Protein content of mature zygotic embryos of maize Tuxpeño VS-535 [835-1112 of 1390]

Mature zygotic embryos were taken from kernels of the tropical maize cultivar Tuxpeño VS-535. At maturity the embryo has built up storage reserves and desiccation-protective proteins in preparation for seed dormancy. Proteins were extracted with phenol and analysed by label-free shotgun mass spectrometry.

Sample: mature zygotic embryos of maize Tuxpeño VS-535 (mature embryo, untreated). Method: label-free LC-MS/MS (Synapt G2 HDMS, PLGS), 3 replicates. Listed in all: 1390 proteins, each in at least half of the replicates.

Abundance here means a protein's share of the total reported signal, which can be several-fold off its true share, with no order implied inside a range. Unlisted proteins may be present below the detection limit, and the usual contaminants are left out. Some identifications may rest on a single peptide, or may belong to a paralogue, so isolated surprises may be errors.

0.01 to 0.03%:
A0A4Y2 (Malic enzyme); ALDH2B4 (Aldehyde dehydrogenase family 2 member B4_ mitochondrial) [A0A3L6F625]; ARF1 (ADP-ribosylation factor) [P49076]; ARF1_0 (ADP-ribosylation factor 1) [A0A3L6E020]; ARF1_4 (ADP-ribosylation factor 1) [A0A3L6DJT6]; ARF1_5 (ADP-ribosylation factor) [A0A3L6ETV9]; ARF1_7 (ADP-ribosylation factor 1) [A0A3L6DNM1]; ARF_6 (ADP-ribosylation factor 2) [A0A3L6DJT7]; At2g28490 (Vicilin-like seed storage protein) [A0A317YCN1]; ATPB_0 (ATP synthase subunit beta_ mitochondrial) [A0A3L6FK71]; B4F8W3 (Phosphoenolpyruvate carboxylase); B4F9S2 (Jacalin-type lectin domain-containing protein); B4FBF4 (Serine hydroxymethyltransferase); B4FG03 (Alanine aminotransferase 2 mitochondrial); B4FH47 (Usp domain-containing protein); B4FHJ9 (Elongation factor 1-alpha); B4FJ48 (40S ribosomal protein S14); B4FMP8 (Cupin type-1 domain-containing protein); B4FTD2 (40S ribosomal protein SA); B4G0U4 (pyruvate decarboxylase); B4G177 (Transket_pyr domain-containing protein); B6SGC4 (Histone H2A); B6SH83 (RuBisCO large subunit-binding protein subunit beta); B6SI83 (40S ribosomal protein S5); B6SIK8 (Elongation factor 1-beta); B6SLL8 (Malate dehydrogenase).
B6SP06 (Glycine-rich protein 2b); B6SYU0 (Histone H2A); B6T1G9 (Elongation factor 1-beta); B6T1W9 (60S ribosomal protein L12); B6T2E7 (ADP-ribosylation factor 1); B6T3E9 (Histone H2A); B6T6X2 (40S ribosomal protein SA); B6T715 (Aldehyde dehydrogenase); B6T7J7 (Serine hydroxymethyltransferase); B6T834 (40S ribosomal protein S3a); B6T8A3 (3-oxoacyl-reductase); B6T9G3 (Alpha-1_4-glucan-protein synthase 1); B6T9P4 (Inositol-3-phosphate synthase); B6TAC5 (40S ribosomal protein S3a); B6THN2 (RuBisCO large subunit-binding protein subunit beta); B6THT6 (3-oxoacyl-reductase); B6TM40 (40S ribosomal protein S3); B6TP58 (Histone H3); B6TSR0 (60S ribosomal protein L9); B6U4A3 (Heat shock 70 kDa protein); B6U5W4 (Histone H2A); B6UE05 (60S ribosomal protein L7a); B6UGL6 (40S ribosomal protein S5); B6UGR9 (60S ribosomal protein L10-3); B6UH09 (40S ribosomal protein S14); B6UHC8 (40S ribosomal protein S14).
BIPE3_4 (Luminal-binding protein 3) [A0A3L6DYK6]; C0P9K2 (Heat shock 70 kDa protein, mitochondrial); C0PB04 (Ribosomal_S7 domain-containing protein); C4J892 (Tubulin domain-containing protein); C4J8Y5 (ADP-ribosylation factor); C4JBH8 (Jacalin-type lectin domain-containing protein); C5IHC5 (Truncated cytosolic orthophosphate dikinase); C5IHE2 (Cytosolic orthophosphate dikinase); C5IHE7 (Cytosolic orthophosphate dikinase); CDC48D_1 (Cell division control protein 48 D) [A0A3L6F0Z6]; CSD4 (CSD transcription factor) [B6TP60]; CYP18-1_3 (Peptidyl-prolyl cis-trans isomerase CYP18-1) [A0A3L6DCS6]; CYP71C2_1 (Indolin-2-one monooxygenase) [A0A3L6G5G4]; D2DMN0 (QM-like protein); EF1 (Elongation factor 1-alpha) [A0A3L6DWS0]; EF1A_0 (Elongation factor 1-alpha) [A0A3L6DLI4]; EF2 (Elongation factor 2) [A0A317YFC2]; GSVIVT00034021001_2 (40S ribosomal protein SA) [A0A317YG66]; H33_3 (Histone H3.3) [A0A3L6EN73]; hsp70-4 (Heat shock protein 70 kDa) [Q41816]; hsp70-5 (Heat shock protein 70 kDa) [Q41817]; HSP7M_3 (Heat shock protein_ mitochondrial) [A0A3L6EHW5]; HSP82 (Heat shock protein 82) [A0A3L6G9N9]; LOC100037751 (Alpha tubulin1) [A0A1D6L2V9]; LOC100191408 (Heat shock 70 kDa protein, mitochondrial) [B4F8Q2]; LOC100192746 (Histone H3) [B4FCH2].
LOC100193240 (40S ribosomal protein S5-2) [B4FB66]; LOC100196928 (Heat shock protein 90 kDa) [C0P4Q3]; LOC100216623 (ADP-ribosylation factor A1B) [B4FIX8]; LOC100273168 (Fatty acid biosynthesis1) [B4FTC8]; LOC100279513 (Transket_pyr domain-containing protein) [B7ZYI1]; LOC100282222 (Polyubiquitin 2) [B4FPT7]; LOC100282717 (40S ribosomal protein S3a) [B6TAQ5]; LOC100282739 (ADP-ribosylation factor) [B4FP40]; LOC100304277 (Aconitate hydratase) [A0A1D6JMZ9]; LOC100381466 (Putative elongation factor 1-gamma 2) [A0A1D6H6Y2]; LOC100383599 (Dihydrolipoyl dehydrogenase) [C0PHH5]; LOC100501869 (Histone H2A) [B6SI29]; LOC103504712 (Histone H2A) [B6SYW4]; LOC542331 (Malic enzyme5) [A0A1D6M261]; LOC542376 (pyruvate decarboxylase) [C4J495]; LPD1_1 (Dihydrolipoyl dehydrogenase 1_ chloroplastic) [A0A3L6DQX0]; ME6_1 (Malic enzyme) [A0A3L6EFU9]; ME6_4 (Malic enzyme) [A0A3L6EGQ2]; Os02g0220500_0 (Elongation factor 1-gamma 2) [A0A3L6EGY8]; Os03g0743400_9 (Histone H2A) [A0A317Y456]; Os07g0662500 (Elongation factor 1-beta) [A0A3L6DVP0]; PEP4 (Phosphoenolpyruvate carboxylase 2) [A0A3L6DYP7]; PGKH_1 (Phosphoglycerate kinase) [A0A3L6DRU1]; Q7SIC9 (Transketolase, chloroplastic); Q84QI1 (Actin); Q8W000 (Malic enzyme).
Q9FPK7 (Inositol-3-phosphate synthase); Q9S9H1 (FUSICOCCIN receptor 30 kDa protein); Q9ZRH5 (Malic enzyme); RAN1_1 (GTP-binding nuclear protein) [A0A3L6DIK8]; rf2b (Aldehyde dehydrogenase 2-2) [W8TP90]; RPL10 (Large ribosomal subunit protein uL16) [P45633]; RPL7A-2_1 (60S ribosomal protein L7a-2) [A0A3L6E393]; RPS3A_2 (40S ribosomal protein S3a) [A0A317Y4R1]; RS141_3 (40S ribosomal protein S14) [A0A3L6ETX4]; RUB2_0 (Ubiquitin-NEDD8-like protein RUB2) [A0A3L6DWR2]; SALT_4 (Dirigent protein) [A0A3L6EAZ9]; SHM4_0 (Serine hydroxymethyltransferase) [A0A3L6F353]; TKTC_1 (Transketolase_ chloroplastic) [A0A3L6DGL9]; TSJT1_2 (Stem-specific protein TSJT1) [A0A3L6G703]; tua6 (Alpha tubulin) [Q8VX28]; TUBA2_0 (Tubulin alpha chain) [A0A3L6DBI4]; TUBB3_0 (Tubulin beta chain) [A0A317Y6K3]; UAM3_0 (UDP-arabinopyranose mutase 3) [A0A3L6E373]; UAM3_2 (ATP-dependent DNA helicase) [A0A3L6FLD4]; Ub-CEP52-2_0 (Ubiquitin-60S ribosomal protein L40-2) [A0A3L6FTP7]; Ub-CEP52-2_3 (Ubiquitin-60S ribosomal protein L40-2) [A0A317YIV6]; UGPA_5 (UTP--glucose-1-phosphate uridylyltransferase) [A0A3L6FKR8]; ZEAMMB73_Zm00001d004087 (Actin-7) [A0A1D6EDC9]; ZEAMMB73_Zm00001d006871 (40S ribosomal protein SA) [A0A1D6F1Q4]; ZEAMMB73_Zm00001d007818 (40S ribosomal protein S8) [A0A1D6F936]; ZEAMMB73_Zm00001d007932 (Putative disease resistance protein) [A0A1D6FA12].
ZEAMMB73_Zm00001d008387 (40S ribosomal protein S5) [B6SHZ1]; ZEAMMB73_Zm00001d009887 (Elongation factor 1-alpha 2) [A0A1D6FMY1]; ZEAMMB73_Zm00001d011713 (Myosin family protein with Dil domain) [A0A1D6G393]; ZEAMMB73_Zm00001d012407 (Triose phosphate isomerase5) [A0A1D6G8L4]; ZEAMMB73_Zm00001d012537 (ADP-ribosylation factor A1F) [A0A1D6G9N6]; ZEAMMB73_Zm00001d013007 (ADP-ribosylation factor homolog1) [A0A1D6GEU6]; ZEAMMB73_Zm00001d014462 (40S ribosomal protein S14) [A0A1D6GTK2]; ZEAMMB73_Zm00001d015348 (Tubulin beta chain) [A0A1D6H1F3]; ZEAMMB73_Zm00001d016358 (Putative elongation factor 1-gamma 2) [A0A1D6H6X6]; ZEAMMB73_Zm00001d018370 (Leucine aminopeptidase 2 chloroplastic) [A0A1D6HN61]; ZEAMMB73_Zm00001d018975 (Heat shock 70 kDa protein 14) [A0A1D6HTR0]; ZEAMMB73_Zm00001d019191 (ADP-ribosylation factor A1F) [A0A1D6HW36]; ZEAMMB73_Zm00001d020057 (Phosphoenolpyruvate carboxylase3) [A0A1D6I1V3]; ZEAMMB73_Zm00001d020511 (Ubiquitin-NEDD8-like protein RUB1) [A0A1D6I4G6]; ZEAMMB73_Zm00001d022513 (Elongation factor 1-beta) [B6SLK4]; ZEAMMB73_Zm00001d025201 (Fatty acid biosynthesis1) [A0A1D6J5I0]; ZEAMMB73_Zm00001d027527 (40S ribosomal protein SA) [A0A1D6JMV2]; ZEAMMB73_Zm00001d027919 (40S ribosomal protein SA) [A0A1D6JQM8]; ZEAMMB73_Zm00001d028117 (40S ribosomal protein S3a-2) [A0A1D6JS67]; ZEAMMB73_Zm00001d028180 (Low phytic acid1) [A0A1D6JSL6]; ZEAMMB73_Zm00001d029062 (Vicilin-like seed storage protein) [A0A1D6K268]; ZEAMMB73_Zm00001d029708 (Glutathione S-transferase GST 30) [Q9FQA9]; ZEAMMB73_Zm00001d031640 (60S ribosomal protein L7a-1) [B4F7Y1]; ZEAMMB73_Zm00001d037961 (Malic enzyme) [A0A1D6M245]; ZEAMMB73_Zm00001d037962 (Malic enzyme) [A0A1D6M262]; ZEAMMB73_Zm00001d039131 (ADP glucose pyrophosphorylase2) [A0A1D6MDQ9].
ZEAMMB73_Zm00001d039940 (Helicase protein MOM1) [A0A1D6MLW3]; ZEAMMB73_Zm00001d040704 (ATP-dependent DNA helicase) [A0A1D6MSC2]; ZEAMMB73_Zm00001d041568 (60S ribosomal protein L2) [A0A1D6MWW9]; ZEAMMB73_Zm00001d042842 (Alpha-1_4 glucan phosphorylase) [A0A1D6N717]; ZEAMMB73_Zm00001d042926 (Osmotin-like protein) [A0A1D6N7J6]; ZEAMMB73_Zm00001d045004 (LL-diaminopimelate aminotransferase chloroplastic) [A0A1D6NSS9]; ZEAMMB73_Zm00001d045451 (Transketolase 1) [A0A1D6NVZ7]; ZEAMMB73_Zm00001d046583 (40S ribosomal protein S14) [B6T522]; ZEAMMB73_Zm00001d048065 (Tubulin alpha chain) [K7VKH1]; ZEAMMB73_Zm00001d048358 (Aconitate hydratase) [A0A1D6PJK9]; ZEAMMB73_Zm00001d049239 (Adenosylhomocysteinase) [A0A1D6PTE3]; ZEAMMB73_Zm00001d049404 (Putative glyoxalase family protein) [A0A1D6PUK0]; ZEAMMB73_Zm00001d049500 (40S ribosomal protein S3-1) [A0A1D6PVR8]; ZEAMMB73_Zm00001d050924 (40S ribosomal protein S8) [A0A1D6Q3W6]; ZEAMMB73_Zm00001d051754 (Aldehyde dehydrogenase2) [A0A1D6Q9M2]; Zm00014a_008307 (Leucine aminopeptidase 2_ chloroplastic) [A0A3L6EMR0]; Zm00014a_012433 (40S ribosomal protein SA) [A0A317YG67]; Zm00014a_013661 (Enoyl-[acyl-carrier-protein] reductase) [A0A3L6E6T2]; Zm00014a_013980 (Malate dehydrogenase) [A0A3L6EV59]; Zm00014a_015155 (Triosephosphate isomerase_ cytosolic) [A0A3L6DT24]; Zm00014a_016164 (Inositol-3-phosphate synthase) [A0A317YDB5].

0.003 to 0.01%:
A0A1D6Q8J0 (Pyrophosphate--fructose 6-phosphate 1-phosphotransferase subunit alpha); ACT1_5 (Actin-1) [A0A3L6DU51]; AGP2 (Glucose-1-phosphate adenylyltransferase large subunit 2_ chloroplastic/amyloplastic) [A0A3L6E8N3]; aos2 (Cytochrome P450 CYP74A19) [A0A096PQR7]; At1g01540_3 (Putative serine/threonine-protein kinase) [A0A3L6FPX3]; At3g01520_5 (Universal stress protein A-like protein) [A0A317YHF1]; B4FN29 (Tubulin_C domain-containing protein); B6SIJ5 (Elongation factor 1-delta 1); B6STP1 (Stress responsive protein); B6SUP5 (Cytochrome P450 CYP74A19); B6SXK0 (Pyruvate decarboxylase isozyme 1); B6T281 (40S ribosomal protein S14); B6T5K6 (Actin-1); B6T7Z4 (60S ribosomal protein L9); B6T883 (Cysteine proteinase inhibitor); B6TF69 (Ketol-acid reductoisomerase); B6TIC4 (40S ribosomal protein SA); B6U1D7 (Sucrose synthase); B6U2B9 (Glycine-rich protein 2b); B6U2R1 (Ethylene-responsive protein); B7ZZJ0 (3-oxoacyl-[acyl-carrier-protein] synthase); C0HJ33 (dihydrolipoyl dehydrogenase); C0PGP5 (Tubulin domain-containing protein).
C4J0Z7 (Uncharacterized protein); C4J1W2 (Malic enzyme); C7F8N7 (Actin); cc4 (Cysteine proteinase inhibitor) [Q4FZ52]; CCT4_0 (T-complex protein 1 subunit delta) [A0A317Y710]; CCT4_1 (T-complex protein 1 subunit delta) [A0A3L6F3B8]; CYP74A2_1 (Allene oxide synthase 2) [A0A317YD84]; GSTU6_15 (Putative glutathione S-transferase GSTU6) [A0A317Y1Z9]; HSP70-10_1 (Heat shock protein 10_ mitochondrial) [A0A317YGW6]; HSP70_1 (Heat shock protein) [A0A3L6DSK2]; INO1_3 (Inositol-3-phosphate synthase) [A0A3L6DGM8]; KAS12_1 (3-oxoacyl-[acyl-carrier-protein] synthase I_ chloroplastic) [A0A3L6DBY9]; LOC100037797 (Inositol-3-phosphate synthase isozyme 1) [A0A1D6PIG7]; LOC100191456 (T-complex protein 1 subunit delta) [B4F8V9]; LOC100191612 (60S ribosomal protein L6) [B4F9G6]; LOC100193695 (Ketol-acid reductoisomerase) [B4FFZ2]; LOC100216896 (40S ribosomal protein S14) [B4FKA4]; LOC100280449 (Pyrophosphate--fructose 6-phosphate 1-phosphotransferase subunit alpha) [B6SGB6]; LOC100282267 (Actin-1) [B4FPG2]; LOC100283989 (Stem-specific protein TSJT1) [B4FQW0]; LOC100284080 (Aldolase-type TIM barrel family protein) [B4FRC9]; LOC100285281 (Ethylene-responsive protein) [A0A1D6L4K9]; LOC100285374 (Heat shock 70 kDa protein) [A0A1D6GMN4].
LOC100285497 (UDP-glucose 6-dehydrogenase) [B6U5L3]; LOC100286246 (Stress-inducible membrane pore protein) [A0A1D6MRR5]; LOC103627361 (60S ribosomal protein L6) [C0PH34]; LOC103653691 (60S ribosomal protein L6) [B6SHW0]; LOC542737 (Glucose-1-phosphate adenylyltransferase) [B6TCZ8]; LOC732753 (Cysteine proteinase inhibitor) [B4FV48]; LOC778431 (Delta-1-pyrroline-5-carboxylate synthase) [C4IYE1]; LPD1_0 (Dihydrolipoyl dehydrogenase 1_ chloroplastic) [A0A3L6DLY0]; OEP162_0 (Outer envelope pore protein 16-2_ chloroplastic) [A0A3L6FBY8]; Os05g0573700_2 (Ketol-acid reductoisomerase_ chloroplastic) [A0A3L6FDB0]; Os07g0614500_1 (Elongation factor 1-delta 1) [A0A3L6DV56]; P19951 (Small ribosomal subunit protein uS11y); PDC1 (Pyruvate decarboxylase 1) [P28516]; PFP-ALPHA (Pyrophosphate--fructose 6-phosphate 1-phosphotransferase subunit alpha) [A0A1D6HI46]; PMGI_5 (2_3-bisphosphoglycerate-independent phosphoglycerate mutase) [A0A3L6F7N0]; Q19R76 (Actin); RPL6_0 (60S ribosomal protein L6) [A0A3L6ENE1]; RPL6_1 (60S ribosomal protein L6) [A0A3L6F1P6]; RPS23B (40S ribosomal protein S23-2) [A0A3L6DZV0]; SH-1 (Sucrose synthase 1) [P04712]; tal_1 (Transaldolase) [A0A3L6DQJ9]; TIF5A (Eukaryotic translation initiation factor 5A) [P80639]; TUBB6_0 (Tubulin beta-6 chain) [A0A3L6DSH4].
ZEAMMB73_Zm00001d004042 (3-oxoacyl-[acyl-carrier-protein] reductase chloroplastic) [A0A1D6ED38]; ZEAMMB73_Zm00001d006760 (Eukaryotic translation initiation factor 5A) [A0A1D6F0E2]; ZEAMMB73_Zm00001d009212 (Dihydrolipoyl dehydrogenase) [K7UW74]; ZEAMMB73_Zm00001d009779 (Dihydrolipoyl dehydrogenase) [A0A1D6FLZ5]; ZEAMMB73_Zm00001d011328 (GTP-binding nuclear protein) [A0A1D6FYZ5]; ZEAMMB73_Zm00001d013842 (Heat shock 70 kDa protein) [A0A1D6GMN6]; ZEAMMB73_Zm00001d014030 (Malate dehydrogenase) [A0A1D6GPH0]; ZEAMMB73_Zm00001d018953 (Heat shock 70 kDa protein 14) [A0A1D6HTL5]; ZEAMMB73_Zm00001d022085 (UDP-arabinopyranose mutase 3) [C0P439]; ZEAMMB73_Zm00001d022134 (Elongation factor 1-beta) [A0A1D6IJJ1]; ZEAMMB73_Zm00001d022516 (Stress responsive protein) [A0A1D6INR0]; ZEAMMB73_Zm00001d026224 (60S ribosomal protein L12) [A0A1D6JDH0]; ZEAMMB73_Zm00001d026623 (Tubulin beta-7 chain) [A0A1D6JI52]; ZEAMMB73_Zm00001d032224 (Dihydrolipoamide acetyltransferase component of pyruvate dehydrogenase complex) [A0A1D6KPB2]; ZEAMMB73_Zm00001d034027 (Ethylene-responsive protein) [A0A1D6L4L0]; ZEAMMB73_Zm00001d035902 (60S ribosomal protein L9) [A0A1D6LJJ2]; ZEAMMB73_Zm00001d040257 (T-complex protein 1 subunit beta) [A0A1D6MPG6]; ZEAMMB73_Zm00001d040613 (Stress-inducible membrane pore protein) [A0A1D6MRR6]; ZEAMMB73_Zm00001d045027 (3-oxoacyl-[acyl-carrier-protein] synthase I chloroplastic) [K7V9P7]; ZEAMMB73_Zm00001d045042 (Sucrose synthase) [A0A1D6NT59]; ZEAMMB73_Zm00001d047224 (Putative acetyl-CoA acetyltransferase cytosolic 2) [A0A1D6P7W8]; ZEAMMB73_Zm00001d047525 (Heat shock 70 kDa protein 14) [A0A1D6PAX7]; ZEAMMB73_Zm00001d048253 (40S ribosomal protein Sa-1) [A0A1D6PIR4].
ZEAMMB73_Zm00001d048256 (40S ribosomal protein Sa-1) [A0A1D6PIS2]; ZEAMMB73_Zm00001d048346 (Acidic ribosomal protein P40) [A0A1D6PJJ3]; ZEAMMB73_Zm00001d050716 (Alkaline/neutral invertase CINV2) [A0A1D6Q305]; ZEAMMB73_Zm00001d050921 (60S ribosomal protein L6) [K7UWM1]; Zm00014a_001076 (Dihydrolipoamide acetyltransferase component of pyruvate dehydrogenase complex) [A0A317YHA5]; Zm00014a_011218 (Sucrose synthase) [A0A3L6DB95]; Zm00014a_012289 (Delta-1-pyrroline-5-carboxylate synthase) [A0A3L6DIQ0]; Zm00014a_018431 (Eukaryotic translation initiation factor 5A) [A0A3L6E0B1]; Zm00014a_041467 (Malic enzyme) [A0A3L6ECZ5].